**Rbm19 – Probable RNA-binding protein 19, Mus musculus**

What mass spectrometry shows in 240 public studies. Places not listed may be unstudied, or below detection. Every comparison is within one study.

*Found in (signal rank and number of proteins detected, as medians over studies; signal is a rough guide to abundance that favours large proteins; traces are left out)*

N9 microglia — #660 of 6300 (1 study)
MH22a cells — #700 of 6300 (1 study)
Pfa1 embryonic fibroblasts — #420 of 1900 (1 study)
ML-1 cells — #820 of 7000 (1 study)
activated CD4+ T cells — #740 of 4600 (2 studies, 560 to 910)
Th17 cells — #860 of 6000 (1 study)
glomerulus — #1100 of 7400 (2 studies, 580 to 1700)
muscle satellite cells — #710 of 2700 (1 study)
lineage-negative bone marrow cells — #920 of 4000 (1 study)
NSC-34 cells — #1200 of 6300 (1 study)
3T3-L1 adipocytes — #860 of 3000 (1 study)
Neuro-2a cells — #1300 of 6900 (3 studies, 680 to 1600)
LLC cells — #1200 of 5500 (1 study)
gastruloids — #1400 of 5000 (1 study)
activated B cells — #1800 of 7800 (2 studies, 1300 to 2200)
liver-recruited macrophages — #1400 of 4600 (1 study)
B cells — #1700 of 6800 (2 studies, 720 to 2600)
lung adenocarcinoma cells — #1500 of 5500 (1 study)
pluripotent stem cells — #1800 of 7000 (1 study)
immortalized macrophages — #1500 of 4900 (1 study)
blood progenitor cells — #2000 of 8300 (1 study)
embryonic stem cells — #1500 of 4900 (24 studies, middle half 1200 to 2100)
CGR8 cells — #1700 of 6000 (1 study)
spermatocytes — #1900 of 7000 (1 study)
LM3 cells — #1700 of 5800 (1 study)
Th2 cells — #1900 of 7200 (2 studies, 1500 to 2400)
embryo — #1800 of 5700 (1 study)
B16-F10 cells — #2100 of 7400 (1 study)
head — #1900 of 5800 (1 study)
lymph node T cells — #2100 of 7000 (1 study)
preCFU-E bone marrow progenitors — #1700 of 4400 (1 study)
colon epithelium (Mus musculus with Citrobacter rodentium) — #2100 of 6300 (1 study)
anterior presomitic mesoderm — #2300 of 7500 (1 study)
CD8+ T cells — #2200 of 6800 (12 studies, middle half 1200 to 2600)
activated splenocytes — #1900 of 5000 (1 study)
somites — #2400 of 7500 (1 study)
hepatoma cells — #2600 of 8600 (1 study)
T cells — #2400 of 6800 (2 studies, 1400 to 3400)
CLU177 cells — #1900 of 4100 (1 study)
posterior presomitic mesoderm — #2500 of 7400 (1 study)
induced regulatory T cells — #1800 of 3800 (1 study)
cytotoxic T cells — #2400 of 6600 (5 studies, 2200 to 2600)
bone marrow pro/pre-B cells — #1900 of 4200 (1 study)
MEF cells — #2200 of 5100 (1 study)
BV-2 cells — #2400 of 6200 (3 studies, 400 to 3400)
retinal progenitor cells — #2100 of 4700 (1 study)
naive CD8+ T cells — #2100 of 4700 (2 studies, 1900 to 2400)
spermatogonia — #2400 of 5900 (2 studies, 1900 to 2900)
MIN6 cells — #2800 of 8300 (1 study)
spleen B cells — #2400 of 5900 (2 studies, 2200 to 2600)
embryonic fibroblasts — #2500 of 6400 (18 studies, middle half 1900 to 3300)
MutuDC cells — #2500 of 6400 (1 study)
naive CD4+ T cells — #2000 of 4200 (2 studies, 1600 to 2500)
IMG microglial cells — #2800 of 7700 (2 studies, 2300 to 3300)
BMA3.1A7 cells — #2400 of 5500 (1 study)
spleen T cells — #1800 of 3300 (1 study)
Y1 cells — #1900 of 3400 (1 study)
blastocyst — #2100 of 4300 (4 studies, 1400 to 2800)
J774A.1 cells — #2500 of 5900 (1 study)
immortalized bone marrow-derived macrophages — #2500 of 5700 (2 studies, 2400 to 2600)
lung fibroblasts — #2800 of 7100 (1 study)
E0771 cells — #2600 of 6000 (1 study)
cerebellum — #1900 of 3000 (2 studies, 350 to 3400)
primary myoblasts — #2500 of 5000 (2 studies, 1600 to 3300)
fetal liver HSPCs — #2000 of 3300 (1 study)
fibroblasts — #2800 of 6400 (2 studies, 2000 to 3600)
mIMCD-3 cells — #2500 of 5100 (2 studies, 2300 to 2700)
NIH-3T3 cells — #2600 of 5300 (6 studies, 1500 to 3300)
preMegE bone marrow progenitors — #2400 of 4200 (1 study)
hepatocytes — #3200 of 7700 (2 studies, 2600 to 3900)
CD4+ T cells — #3100 of 7100 (7 studies, 1300 to 4500)
macrophages — #2700 of 5500 (2 studies, 2500 to 3000)
colon epithelial cells — #3100 of 6800 (3 studies, 1800 to 4600)
kidney medullary cells — #2400 of 4200 (1 study)
bone marrow-derived macrophages — #3100 of 7000 (2 studies, 2600 to 3700)
cancer-associated fibroblasts — #2800 of 5500 (1 study)
cortical astrocytes — #3000 of 6500 (1 study)
Pfa1 cells — #2400 of 4100 (1 study)
RAW264.7 cells — #2800 of 5100 (4 studies, 1400 to 3200)
testis — #3800 of 8900 (2 studies, 3200 to 4300)
Hepa 1-6 cells — #3500 of 7800 (1 study)
lung — #3900 of 9100 (3 studies, 3700 to 6700)
liver — #3300 of 6500 (13 studies, middle half 2200 to 4500)
Ba/F3 cells — #2800 of 4900 (3 studies, 1700 to 3000)
neocortex — #2900 of 5100 (1 study)
GT1-7 cells — #2700 of 4200 (1 study)
KP-1 cells — #2500 of 3600 (1 study)
pancreatic cancer organoids — #3000 of 5100 (1 study)
T-cell blasts — #2700 of 4100 (1 study)
Hoxb8 progenitor cells — #3000 of 4800 (1 study)
cortical neurons (Mus musculus with West Nile virus) — #3000 of 4800 (1 study)
marginal zone B cells — #3100 of 4900 (1 study)
splenic marginal zone B cells — #3100 of 4900 (1 study)
skin fibroblasts — #3200 of 5400 (1 study)
hematopoietic progenitor cells — #3600 of 6600 (1 study)
bEnd.3 cells — #3300 of 5600 (1 study)
round spermatids — #3700 of 7000 (1 study)
embryo head — #3900 of 7400 (1 study)
small cell lung cancer cells — #3500 of 5700 (1 study)
thymus — #4100 of 8000 (1 study)
cortical neurons — #3800 of 6700 (2 studies, 3400 to 4300)
C2C12 cells — #4000 of 7200 (1 study)
kidney — #3700 of 6300 (4 studies, 2900 to 4900)
pericytes — #3300 of 5000 (1 study)
bone marrow inflammatory monocytes — #3900 of 6700 (1 study)
spinal cord neural stem cells — #3500 of 5400 (1 study)
intestinal organoids — #3500 of 5300 (2 studies, 3000 to 4100)
microglia — #4100 of 7000 (3 studies, 3900 to 4300)
AML cells — #3700 of 5600 (1 study)
brain — #5200 of 11000 (1 study)
glomeruli — #5200 of 9700 (1 study)
tenocytes — #4200 of 6200 (1 study)
mini-oocytes — #4100 of 6000 (1 study)
muscle stem cells — #4500 of 6900 (1 study)
pancreas — #4900 of 7900 (1 study)
kidney glomerulus — #5200 of 8800 (1 study)
retina — #4800 of 7300 (1 study)
podocytes — #4900 of 7400 (1 study)
spinal cord macrophages — #5200 of 8400 (1 study)
spleen — #5200 of 8100 (5 studies, 2900 to 5700)

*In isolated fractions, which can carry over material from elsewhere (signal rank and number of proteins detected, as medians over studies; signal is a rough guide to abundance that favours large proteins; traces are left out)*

pluripotent stem cells, chromatin — #400 of 5600 (1 study)
embryonic stem cells, chromatin — #330 of 3500 (5 studies, 260 to 790)
iKras PDAC cells, RNA-bound proteins (OOPS interface) — #370 of 2200 (1 study)
early differentiated embryonic stem cells, chromatin — #550 of 4200 (1 study)
embryonic stem cells, nuclear extract — #630 of 3800 (1 study)
embryonic stem cells, nucleus — #680 of 4200 (3 studies, 400 to 1000)
epiblast stem cells, chromatin — #790 of 4000 (1 study)
liver, pericentric heterochromatin — #600 of 2100 (1 study)

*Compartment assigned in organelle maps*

nucleus — liver, RAW264.7 cells
nucleus, non-chromatin — E14TG2a cells

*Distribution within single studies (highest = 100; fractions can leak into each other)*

blastocyst 100, morula 65, 8-cell embryo 57, late 1-cell embryo 35, down to late 2-cell embryo 5
BV-2 cells 100, microglia 62, cultured microglia 10
fractions of neural stem cells: nucleus 100, whole 42, cytosol 29

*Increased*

Lactobacillus reuteri lysate vs untreated, day 2 of differentiation [3T3-L1 adipocytes differentiated in culture]: 1.5-fold (n=4)
8-cell embryo vs 4-cell embryo [mouse oocytes and preimplantation embryos]: 2.4-fold (n=3)
LPS + IL-4 stimulation vs naive [primary B cells from mouse lymph nodes, activated in culture]: 3-fold (n=3)
activated vs naive [primary B cells from mouse lymph nodes]: 3.3-fold (n=3)
anti-CD40 (40 h) vs naive [B cells purified from lymph nodes of adult C57BL/6 mice]: 1.6-fold (n=3)
anti-CD40 + IL-4 (40 h) vs naive [B cells purified from lymph nodes of adult C57BL/6 mice]: 2.2-fold (n=3)
anti-IgM (40 h) vs naive [B cells purified from lymph nodes of adult C57BL/6 mice]: 3-fold (n=3)
anti-IgM + anti-CD40 (40 h) vs naive [B cells purified from lymph nodes of adult C57BL/6 mice]: 3.1-fold (n=3); this study has 2 more such comparisons
blastocyst vs full-grown oocyte [blastocysts from C57BL/6J female x PWK/PhJ male mice, cultured in vitro from 8-cell embryos vs full-grown oocytes of C57BL/6J female mice]: quantified only in Blastocyst (n=2)
leukemia with heterozygous mutant IL7R vs control pro/pre-B cells [sorted CD45-intermediate B220-intermediate IgM-negative pro- and pre-B cell precursors from bone marrow of mice]: 1.7-fold (n=3)
leukemia with homozygous mutant IL7R vs control pro/pre-B cells [sorted CD45-intermediate B220-intermediate IgM-negative pro- and pre-B cell precursors from bone marrow of mice]: 1.9-fold (n=3)
CD3/CD28 activation for 24 h vs non-stimulated, empty vector [primary CD4+ T cells from mice transduced with an empty vector]: 2.1-fold (n=4)
CD3/CD28 activation for 48 h vs non-stimulated, empty vector [primary CD4+ T cells from mice transduced with an empty vector]: 2.4-fold (n=4)
NAE1 knockout vs wild type [activated CD8+ T cells from mice]: 4.8-fold (n=4)
CD3/CD28 stimulation for 48 h vs not stimulated, Foxk1 knockout [CD8+ T cells from wild-type mice]: 1.6-fold (n=4)
wild-type C. rodentium-attached cells (6 dpi) vs uninfected [EpCAM+ colonic epithelial cells sorted from distal colon of C57BL/6 mice]: 1.5-fold (n=3)
CRM12 C. rodentium-attached cells (6 dpi) vs uninfected [EpCAM+ colonic epithelial cells sorted from distal colon of C57BL/6 mice]: 1.6-fold (n=3)
CYLD-deficient vs wild-type, day 4 of reprogramming [mouse embryonic fibroblasts and early iPSC colonies during reprogramming with Yamanaka factors]: 1.9-fold (n=3)
day 3 vs day 0 of reprogramming, wild-type [mouse embryonic fibroblasts and early iPSC colonies during reprogramming with Yamanaka factors]: 1.6-fold (n=3)
day 3 vs day 0 of reprogramming, CYLD-deficient [mouse embryonic fibroblasts and early iPSC colonies during reprogramming with Yamanaka factors]: 1.8-fold (n=3)
Kras G12D induction (doxycycline 24 h) vs uninduced [RNA-crosslinked protein interface fraction (OOPS) of mouse iKras pancreatic ductal adenocarcinoma cells]: 1.7-fold (n=6)
LPS (24 h) vs untreated [immortalized mouse macrophages (wild type)]: 1.5-fold (n=3)
LPS (6 h) vs untreated, in MARCKS knockout cells [immortalized mouse macrophages with CRISPR MARCKS knockout]: 1.6-fold (n=3)
LPS (24 h) vs untreated, in MARCKS knockout cells [immortalized mouse macrophages with CRISPR MARCKS knockout]: 2.2-fold (n=3)
wild-type Citrobacter rodentium infection vs uninfected [intestinal epithelial cells isolated from the colon of mice]: 2.3-fold (n=2)
ischemia-reperfusion injury vs sham, both on methionine-deprived diet [kidney of male mice]: 1.6-fold (n=3)
liver-specific Lonp1 knockout vs wild type [liver of mice]: 2.2-fold (n=3)
low arginine vs normal arginine medium, both with DMSO [mouse MBEC4 brain microvascular endothelial cells]: 1.9-fold (n=3)
low arginine vs normal arginine medium, both with GCN2iB [mouse MBEC4 brain microvascular endothelial cells]: 1.8-fold (n=3)
osmotic stress (sucrose 450 mosm/L, 24 h) vs control medium, both mock transfected [mouse embryonic fibroblast (MEF) cells]: 1.9-fold (n=5)
osmotic stress (sucrose 450 mosm/L, 24 h) vs control medium, both Bpgm knockdown [mouse embryonic fibroblast (MEF) cells]: 1.9-fold (n=5)
24 h activation with anti-CD3/CD28 vs resting, young mice [naive CD4+ T cells purified from spleens of mice]: 6.7-fold (n=3)
valinomycin vs vehicle [mouse NIH-3T3 fibroblasts]: quantified only in Valinomycin (n=3)
siRNA knockdown vs negative control siRNA [cultured NG2-positive pericytes from mouse skin]: 2-fold (n=3)
Pkp2 conditional knockout vs control [right ventricle of mice]: 1.4-fold (n=5)
round spermatids vs late diplotene spermatocytes [sorted male germ cells from mouse testis]: 2.1-fold (n=3)

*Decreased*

quizartinib (24 h) vs untreated [mouse Ba/F3 cells expressing FLT3-ITD with the insertion in the juxtamembrane domain]: 1.7-fold (n=4)
Compound 27 Elovl1 inhibitor (5 days) vs vehicle [cytoplasmic fraction of bone marrow cells from INR leukemic mice co-cultured with bone marrow endothelial cells]: 1.6-fold (n=3)
4 weeks vs 1 week of age [brain of C57BL/6J mice]: 2.5-fold (n=9)
C. rodentium-attached vs non-attached cells, wild-type infection at 6 dpi [EpCAM+ colonic epithelial cells sorted from distal colon of C57BL/6 mice]: 2-fold (n=3)
C. rodentium-attached vs non-attached cells, CRM12 infection at 6 dpi [EpCAM+ colonic epithelial cells sorted from distal colon of C57BL/6 mice]: 1.5-fold (n=3)
ZNG1 mutant vs wild type, both with Beng50 [cultured mouse cells with mutant ZNG1 vs cultured mouse cells with wild-type ZNG1]: 1.5-fold (n=4)
oxaliplatin (50 uM, 48 h) vs vehicle [cultured dorsal root ganglion explants of adult wild-type mice]: 1.8-fold (n=4)
2i + LIF medium vs serum + LIF medium [chromatin purified by SPACE from 46C mouse embryonic stem cells]: 1.8-fold (n=2)
heterozygous Chchd10 mutant knock-in vs wild type [heart tissue of mice]: 1.7-fold (n=4)
differentiated enterocyte-like state (Wnt inhibition with IWP-2) vs crypt-like state (Wnt stimulation with CHIR99021) [mini-gut organoids grown from mouse Lgr5+ intestinal stem cells in Matrigel]: 1.9-fold (n=3)
differentiated (Wnt inhibition, IWP-2) vs crypt-like (Wnt stimulation, CHIR99021) [mini-gut organoids grown in Matrigel from mouse Lgr5+ intestinal stem cells]: 1.9-fold (n=3)
LPS (100 ng/ml, 24 h) vs untrained [macrophages differentiated in culture from mouse Hoxb8 progenitors with M-CSF]: 1.8-fold (n=4)
poly(I:C) (10 µg/ml, 24 h) vs untrained [macrophages differentiated in culture from mouse Hoxb8 progenitors with M-CSF]: 2-fold (n=4)
IgE and IL-4 vs untreated [cultured primary mouse mast cells]: 1.8-fold (n=4)
IgE, IL-4 and IL-33 vs untreated [cultured primary mouse mast cells]: 1.8-fold (n=4)
postnatal day 5 vs day 2 [oocytes isolated from mouse ovaries]: 3-fold (n=6)
cold (5 °C) vs thermoneutral (30 °C), 3 weeks [subcutaneous white adipose tissue of male C57BL/6J mice]: 1.9-fold (n=5)

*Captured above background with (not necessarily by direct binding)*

FUS pull-down vs control pull-down [affinity pull-downs from cultured mouse cells]: quantified only in FUS bait (n=4)
EU-labelled vs no-EU control, 0 h of NANOG degradation [EU-RNA click-chemistry pull-downs from mouse embryonic stem cells]: quantified only in EU 0 h (n=3)
EU-labelled vs no-EU control, 2 h of NANOG degradation [EU-RNA click-chemistry pull-downs from mouse embryonic stem cells]: 2.4-fold (n=3)
EU-labelled vs no-EU control, 6 h of NANOG degradation [EU-RNA click-chemistry pull-downs from mouse embryonic stem cells]: 46-fold (n=3)
POLE3-TurboID pull-down vs control [streptavidin pull-downs of biotinylated proteins from S-phase synchronized mouse NIH3T3 cells]: quantified only in POLE3 (n=2)
Biotin-pd7SK pull-down vs scrambled Biotin-scr control [streptavidin pull-downs with biotinylated RNA oligonucleotides from lysate of mouse NSC-34 cells]: 20-fold (n=3)
FLAG-Trnp1 pull-down vs untagged Trnp1 control [anti-FLAG pull-downs from nuclear extracts of mouse P19 cells expressing Trnp1]: 5.3-fold (n=3)

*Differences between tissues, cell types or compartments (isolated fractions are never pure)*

BFP-positive vs reporter-negative cells [FACS-sorted cells from mouse embryonic stem cell-derived gastruloids]: 1.5-fold higher (n=3)
nucleus vs whole cell input [mouse neural stem cells]: 2.4-fold higher (n=4)
nucleus vs cytosol [mouse neural stem cells]: 3.4-fold higher (n=4)
preCFU-E vs preMegE, both wild type [Mus musculus]: 1.9-fold higher (n=3)
exosomes vs parental cell lysate [Mus musculus T-cell blasts]: 3.3-fold higher (n=3)